# Hydroxypyruvic acid

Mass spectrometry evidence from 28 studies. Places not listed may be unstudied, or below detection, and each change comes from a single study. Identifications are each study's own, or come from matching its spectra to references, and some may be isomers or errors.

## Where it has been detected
• liver (Mus musculus): 3 studies
• blood serum (Mus musculus): 3 studies
• blood serum (Homo sapiens): 2 studies
• scalp (Homo sapiens): 1 study
• blood plasma (Homo sapiens): 1 study
• cord blood plasma (Homo sapiens): 1 study
• feces (Homo sapiens with microbial community): 1 study
• CAR T cells (Homo sapiens): 1 study
• neutrophils (Homo sapiens): 1 study
• feces (Homo sapiens): 1 study
• multiple myeloma cells (Homo sapiens): 1 study
• iPSC-derived forebrain neurons (Homo sapiens): 1 study
• MDA-MB-231 cells (Homo sapiens): 1 study
• bone marrow (Mus musculus): 1 study
• kidney (Mus musculus): 1 study
• lung (Mus musculus): 1 study
• blood plasma (Mus musculus): 1 study
• extensor digitorum longus muscle (Mus musculus): 1 study
• soleus muscle (Mus musculus): 1 study
• leaf (Nicotiana tabacum): 1 study
• leaf (Nicotiana tabacum with Cucumber mosaic virus): 1 study
• fruit (Phoenix dactylifera): 1 study
• lung (Rattus norvegicus): 1 study

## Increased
• VISA mutant 2 vs parent strain MM66 — cells of Staphylococcus aureus hVISA strain MM66 — quantified only in VISA2 (n=3)
• surviving Bov 3-inoculated vs control caterpillars — whole third instar Duponchelia fovealis caterpillars — quantified only in Bov3 survivors (n=5)

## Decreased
• 2 h after mixed meal vs fasting, first eating-schedule group — plasma of healthy adults in a crossover eating-schedule trial — 3× (n=14)
• 2 h after mixed meal vs fasting, second eating-schedule group — plasma of healthy adults in a crossover eating-schedule trial — 2× (n=15)
• 8% hypoxia for 2 days vs normoxia — serum of mice — 1.7× (n=8)
• 24 h fasted vs fed, both saline-treated — serum of adult male mice — 1.5× (n=4)
• hyperoxia (>95% O2) vs room air, saline-treated — lungs of adult female C57BL/6 mice — 3.1× (n=3)
• severe vs mild COVID-19 — neutrophils isolated from human blood — 1.6× (n=26)